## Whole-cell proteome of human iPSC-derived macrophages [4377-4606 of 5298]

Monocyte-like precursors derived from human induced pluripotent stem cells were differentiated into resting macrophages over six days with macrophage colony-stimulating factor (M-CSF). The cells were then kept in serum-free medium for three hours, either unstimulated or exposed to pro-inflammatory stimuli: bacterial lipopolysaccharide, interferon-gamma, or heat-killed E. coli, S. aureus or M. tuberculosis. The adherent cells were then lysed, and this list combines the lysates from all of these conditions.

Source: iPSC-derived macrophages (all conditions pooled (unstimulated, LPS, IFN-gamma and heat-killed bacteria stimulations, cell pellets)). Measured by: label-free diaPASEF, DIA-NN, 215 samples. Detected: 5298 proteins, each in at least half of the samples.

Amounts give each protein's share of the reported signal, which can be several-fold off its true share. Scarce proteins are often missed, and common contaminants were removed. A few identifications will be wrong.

- ERCC3, General transcription and DNA repair factor IIH helicase/translocase subunit XPB  18 ppm
- PSMB9, Proteasome subunit beta type-9  18 ppm
- POP4, Ribonuclease P protein subunit p29  18 ppm
- ANTXR2, Anthrax toxin receptor 2  18 ppm
- DIMT1, Dimethyladenosine transferase  18 ppm
- DEPDC5, GATOR1 complex protein DEPDC5  18 ppm
- QRSL1, Glutamyl-tRNA(Gln) amidotransferase subunit A, mitochondrial  18 ppm
- TBC1D2, TBC1 domain family member 2A  18 ppm
- MZT2A, Mitotic-spindle organizing protein 2A  18 ppm
- ST3GAL1, CMP-N-acetylneuraminate-beta-galactosamide-alpha-2,3-sialyltransferase 1  18 ppm
- JUND, Transcription factor JunD  18 ppm
- RPP30, Ribonuclease P protein subunit p30  18 ppm
- IQSEC1, IQ motif and SEC7 domain-containing protein 1  18 ppm
- FRMD4A, FERM domain-containing protein 4A  18 ppm
- TRIM4, E3 ubiquitin-protein ligase TRIM4  18 ppm
- MRPS17, Small ribosomal subunit protein uS17m  18 ppm
- SELENOO, Protein adenylyltransferase SelO, mitochondrial  18 ppm
- URI1, Unconventional prefoldin RPB5 interactor 1  18 ppm
- TMT1B, Thiol S-methyltransferase TMT1B  18 ppm
- DHX29, ATP-dependent RNA helicase DHX29  18 ppm
- IMPACT, Protein IMPACT  18 ppm
- SLC30A9, Proton-coupled zinc antiporter SLC30A9, mitochondrial  18 ppm
- GTPBP10, GTP-binding protein 10  18 ppm
- POP7, Ribonuclease P protein subunit p20  18 ppm
- MED15, Mediator of RNA polymerase II transcription subunit 15  18 ppm
- FARP1, FERM, ARHGEF and pleckstrin domain-containing protein 1  18 ppm
- TJAP1, Tight junction-associated protein 1  18 ppm
- GUF1, Translation factor GUF1, mitochondrial  18 ppm
- RARS2, Probable arginine--tRNA ligase, mitochondrial  18 ppm
- ELOA, Elongin-A  18 ppm
- NOP53, Ribosome biogenesis protein NOP53  18 ppm
- WDR48, WD repeat-containing protein 48  18 ppm
- NFYC, Nuclear transcription factor Y subunit gamma  18 ppm
- CARMIL1, F-actin-uncapping protein LRRC16A  18 ppm
- SOS1, Son of sevenless homolog 1  18 ppm
- MMP12, Macrophage metalloelastase  18 ppm
- MYEF2, Myelin expression factor 2  18 ppm
- SLC35E1, Solute carrier family 35 member E1  18 ppm
- YIF1A, Protein YIF1A  18 ppm
- RAF1, RAF proto-oncogene serine/threonine-protein kinase  18 ppm
- PLEKHF1, Pleckstrin homology domain-containing family F member 1  18 ppm
- MOCS2, Molybdopterin synthase catalytic subunit  17 ppm
- ITGA2, Integrin alpha-2  17 ppm
- RNGTT, mRNA-capping enzyme  17 ppm
- WDR36, WD repeat-containing protein 36  17 ppm
- TMF1, TATA element modulatory factor  17 ppm
- MADD, MAP kinase-activating death domain protein  17 ppm
- HAAO, 3-hydroxyanthranilate 3,4-dioxygenase  17 ppm
- LUM, Lumican  17 ppm
- RNF113A, E3 ubiquitin-protein ligase RNF113A  17 ppm
- MT-ND5, NADH-ubiquinone oxidoreductase chain 5  17 ppm
- LYAR, Cell growth-regulating nucleolar protein  17 ppm
- HTATSF1, 17S U2 SnRNP complex component HTATSF1  17 ppm
- AFG1L, AFG1-like ATPase  17 ppm
- MS4A6A, Membrane-spanning 4-domains subfamily A member 6A  17 ppm
- STYXL2, Serine/threonine/tyrosine-interacting-like protein 2  17 ppm
- UVRAG, UV radiation resistance-associated gene protein  17 ppm
- VPS50, Syndetin  17 ppm
- KEAP1, Kelch-like ECH-associated protein 1  17 ppm
- ANKMY2, Ankyrin repeat and MYND domain-containing protein 2  17 ppm
- BRI3BP, BRI3-binding protein  17 ppm
- TIMM21, Mitochondrial import inner membrane translocase subunit Tim21  17 ppm
- XYLB, Xylulose kinase  17 ppm
- DENND4A, C-myc promoter-binding protein  17 ppm
- RPE, Ribulose-phosphate 3-epimerase  17 ppm
- DYNLT1, Dynein light chain Tctex-type 1  17 ppm
- PWP1, Periodic tryptophan protein 1 homolog  17 ppm
- TAF4, Transcription initiation factor TFIID subunit 4  17 ppm
- TNRC6B, Trinucleotide repeat-containing gene 6B protein  17 ppm
- NFAM1, NFAT activation molecule 1  17 ppm
- PILRA, Paired immunoglobulin-like type 2 receptor alpha  17 ppm
- XPO5, Exportin-5  17 ppm
- MSH2, DNA mismatch repair protein Msh2  17 ppm
- BTG1, Protein BTG1  17 ppm
- MRPS35, Small ribosomal subunit protein mS35  17 ppm
- TARBP1, tRNA (guanosine(18)-2'-O)-methyltransferase TARBP1  17 ppm
- PPP1R3D, Protein phosphatase 1 regulatory subunit 3D  17 ppm
- NXN, Nucleoredoxin  17 ppm
- SYNRG, Synergin gamma  17 ppm
- CEP250, Centrosome-associated protein CEP250  17 ppm
- EDEM3, ER degradation-enhancing alpha-mannosidase-like protein 3  17 ppm
- CBFB, Core-binding factor subunit beta  17 ppm
- CDK6, Cyclin-dependent kinase 6  17 ppm
- STRBP, Spermatid perinuclear RNA-binding protein  17 ppm
- MAK16, Protein MAK16 homolog  17 ppm
- ERO1B, ERO1-like protein beta  17 ppm
- ANKRD13A, Ankyrin repeat domain-containing protein 13A  17 ppm
- SUGP1, SURP and G-patch domain-containing protein 1  17 ppm
- MRPL33, Large ribosomal subunit protein bL33m  17 ppm
- DCP2, m7GpppN-mRNA hydrolase  17 ppm
- DHX37, Probable ATP-dependent RNA helicase DHX37  17 ppm
- HBS1L, HBS1-like protein  17 ppm
- UPRT, Uracil phosphoribosyltransferase homolog  17 ppm
- MRPL22, Large ribosomal subunit protein uL22m  17 ppm
- GMDS, GDP-mannose 4,6 dehydratase  17 ppm
- CHCHD6, MICOS complex subunit MIC25  17 ppm
- PRKRA, Interferon-inducible double-stranded RNA-dependent protein kinase activator A  17 ppm
- ZFTRAF1, Zinc finger TRAF-type-containing protein 1  17 ppm
- NEK6, Serine/threonine-protein kinase Nek6  17 ppm
- PELO, Protein pelota homolog  17 ppm
- TPK1, Thiamine pyrophosphokinase 1  17 ppm
- CCDC25, Coiled-coil domain-containing protein 25  17 ppm
- FNBP1L, Formin-binding protein 1-like  17 ppm
- RING1, E3 ubiquitin-protein ligase RING1  17 ppm
- PANX1, Pannexin-1  17 ppm
- PHF23, PHD finger protein 23  17 ppm
- MINPP1, Multiple inositol polyphosphate phosphatase 1  17 ppm
- TRAF2, TNF receptor-associated factor 2  17 ppm
- NR4A3, Nuclear receptor subfamily 4 group A member 3  17 ppm
- RTF2, Replication termination factor 2  17 ppm
- KYAT1, Kynurenine--oxoglutarate transaminase 1  17 ppm
- FBXL8, F-box/LRR-repeat protein 8  17 ppm
- GEMIN5, Gem-associated protein 5  17 ppm
- KIAA1191, Putative monooxygenase p33MONOX  17 ppm
- POM121C, Nuclear envelope pore membrane protein POM 121C  17 ppm
- ACE, Angiotensin-converting enzyme  17 ppm
- NRF1, Nuclear respiratory factor 1  17 ppm
- ZC3H13, Zinc finger CCCH domain-containing protein 13  17 ppm
- KDM2A, Lysine-specific demethylase 2A  17 ppm
- TOM1L2, TOM1-like protein 2  17 ppm
- RREB1, Ras-responsive element-binding protein 1  17 ppm
- GSTM3, Glutathione S-transferase Mu 3  17 ppm
- EDC3, Enhancer of mRNA-decapping protein 3  17 ppm
- POSTN, Periostin  17 ppm
- ARMH3, Armadillo-like helical domain-containing protein 3  17 ppm
- QSOX1, Sulfhydryl oxidase 1  17 ppm
- PLD1, Phospholipase D1  17 ppm
- MRPS21, Small ribosomal subunit protein bS21m  16 ppm
- TBC1D17, TBC1 domain family member 17  16 ppm
- KIAA1671, Uncharacterized protein KIAA1671  16 ppm
- HPF1, Histone PARylation factor 1  16 ppm
- TBCEL, Tubulin-specific chaperone cofactor E-like protein  16 ppm
- CTTNBP2, Cortactin-binding protein 2  16 ppm
- BRD3, Bromodomain-containing protein 3  16 ppm
- PHIP, PH-interacting protein  16 ppm
- TTC27, Tetratricopeptide repeat protein 27  16 ppm
- PDE4DIP, Myomegalin  16 ppm
- FGGY, FGGY carbohydrate kinase domain-containing protein  16 ppm
- DHX36, ATP-dependent DNA/RNA helicase DHX36  16 ppm
- SELENOH, Selenoprotein H  16 ppm
- HDDC3, Guanosine-3',5'-bis(diphosphate) 3'-pyrophosphohydrolase MESH1  16 ppm
- RIN1, Ras and Rab interactor 1  16 ppm
- MPG, DNA-3-methyladenine glycosylase  16 ppm
- TOMM7, Mitochondrial import receptor subunit TOM7 homolog  16 ppm
- EHHADH, Peroxisomal bifunctional enzyme  16 ppm
- FLCN, Folliculin  16 ppm
- BLTP3A, Bridge-like lipid transfer protein family member 3A  16 ppm
- SMAD4, Mothers against decapentaplegic homolog 4  16 ppm
- RPF2, Ribosome production factor 2 homolog  16 ppm
- PHKG2, Phosphorylase b kinase gamma catalytic chain, liver/testis isoform  16 ppm
- SIL1, Nucleotide exchange factor SIL1  16 ppm
- ABCD4, Lysosomal cobalamin transporter ABCD4  16 ppm
- CAMSAP2, Calmodulin-regulated spectrin-associated protein 2  16 ppm
- STK38L, Serine/threonine-protein kinase 38-like  16 ppm
- ITPR1, Inositol 1,4,5-trisphosphate-gated calcium channel ITPR1  16 ppm
- CCDC127, Coiled-coil domain-containing protein 127  16 ppm
- COA3, Cytochrome c oxidase assembly factor 3 homolog, mitochondrial  16 ppm
- HECA, Headcase protein homolog  16 ppm
- IPO11, Importin-11  16 ppm
- LEMD3, Inner nuclear membrane protein Man1  16 ppm
- BIN3, Bridging integrator 3  16 ppm
- SGK3, Serine/threonine-protein kinase Sgk3  16 ppm
- ZNF592, Zinc finger protein 592  16 ppm
- VAMP2, Vesicle-associated membrane protein 2  16 ppm
- KHNYN, Protein KHNYN  16 ppm
- TEX10, Testis-expressed protein 10  16 ppm
- PLEKHO1, Pleckstrin homology domain-containing family O member 1  16 ppm
- CTDP1, RNA polymerase II subunit A C-terminal domain phosphatase  16 ppm
- PLEKHA1, Pleckstrin homology domain-containing family A member 1  16 ppm
- TGOLN2, Trans-Golgi network integral membrane protein 2  16 ppm
- SEC11C, Signal peptidase complex catalytic subunit SEC11C  16 ppm
- SCFD2, Sec1 family domain-containing protein 2  16 ppm
- SDCCAG8, Serologically defined colon cancer antigen 8  16 ppm
- GNPTAB, N-acetylglucosamine-1-phosphotransferase subunits alpha/beta  16 ppm
- MEF2D, Myocyte-specific enhancer factor 2D  16 ppm
- EIF4E2, Eukaryotic translation initiation factor 4E type 2  16 ppm
- AHR, Aryl hydrocarbon receptor  16 ppm
- PRCC, Proline-rich protein PRCC  16 ppm
- WDSUB1, WD repeat, SAM and U-box domain-containing protein 1  16 ppm
- MIDEAS, Mitotic deacetylase-associated SANT domain protein  16 ppm
- ANKRD52, Serine/threonine-protein phosphatase 6 regulatory ankyrin repeat subunit C  16 ppm
- CD74, HLA class II histocompatibility antigen gamma chain  16 ppm
- TYK2, Non-receptor tyrosine-protein kinase TYK2  16 ppm
- MAEA, E3 ubiquitin-protein transferase MAEA  16 ppm
- PWP2, Periodic tryptophan protein 2 homolog  16 ppm
- GLE1, mRNA export factor GLE1  16 ppm
- TUT7, Terminal uridylyltransferase 7  16 ppm
- PPOX, Protoporphyrinogen oxidase  16 ppm
- RND3, Rho-related GTP-binding protein RhoE  16 ppm
- SLC16A10, Monocarboxylate transporter 10  16 ppm
- MTMR9, Myotubularin-related protein 9  16 ppm
- KIF13A, Kinesin-like protein KIF13A  16 ppm
- PSMG1, Proteasome assembly chaperone 1  16 ppm
- TXNRD2, Thioredoxin reductase 2, mitochondrial  16 ppm
- ZNG1B/ZNG1A, Zinc-regulated GTPase metalloprotein activator 1B  16 ppm
- RAPGEF6, Rap guanine nucleotide exchange factor 6  16 ppm
- GTF3C1, General transcription factor 3C polypeptide 1  16 ppm
- RUFY3, Protein RUFY3  16 ppm
- CD200R1, Cell surface glycoprotein CD200 receptor 1  16 ppm
- EMILIN2, EMILIN-2  16 ppm
- DCP1A, mRNA-decapping enzyme 1A  16 ppm
- GLT8D1, Glycosyltransferase 8 domain-containing protein 1  16 ppm
- SMCR8, Guanine nucleotide exchange protein SMCR8  16 ppm
- DUS2, tRNA-dihydrouridine(20) synthase [NAD(P)+]-like  16 ppm
- PIP5K1A, Phosphatidylinositol 4-phosphate 5-kinase type-1 alpha  16 ppm
- RNASEH2A, Ribonuclease H2 subunit A  15 ppm
- LLGL1, Lethal(2) giant larvae protein homolog 1  15 ppm
- UTP18, U3 small nucleolar RNA-associated protein 18 homolog  15 ppm
- SRCAP, Helicase SRCAP  15 ppm
- PPM1L, Protein phosphatase 1L  15 ppm
- GFER, FAD-linked sulfhydryl oxidase ALR  15 ppm
- RBSN, Rabenosyn-5  15 ppm
- FOXO3, Forkhead box protein O3  15 ppm
- RIOX1, Ribosomal oxygenase 1  15 ppm
- PCF11, Pre-mRNA cleavage complex 2 protein Pcf11  15 ppm
- IRF3, Interferon regulatory factor 3  15 ppm
- RBP7, Retinoid-binding protein 7  15 ppm
- IKZF1, DNA-binding protein Ikaros  15 ppm
- TRIP6, Thyroid receptor-interacting protein 6  15 ppm
- IGFBP5, Insulin-like growth factor-binding protein 5  15 ppm
- THOC7, THO complex subunit 7  15 ppm
- UBE2J1, Ubiquitin-conjugating enzyme E2 J1  15 ppm
- ACYP1, Acylphosphatase-1  15 ppm
- TCAF1, TRPM8 channel-associated factor 1  15 ppm
- UBQLN4, Ubiquilin-4  15 ppm
- PPP2R1B, Serine/threonine-protein phosphatase 2A 65 kDa regulatory subunit A beta isoform  15 ppm
- DCAF1, DDB1- and CUL4-associated factor 1  15 ppm
- LGALS7, Galectin-7  15 ppm
- MRPL10, Large ribosomal subunit protein uL10m  15 ppm
- PLD2, Phospholipase D2  15 ppm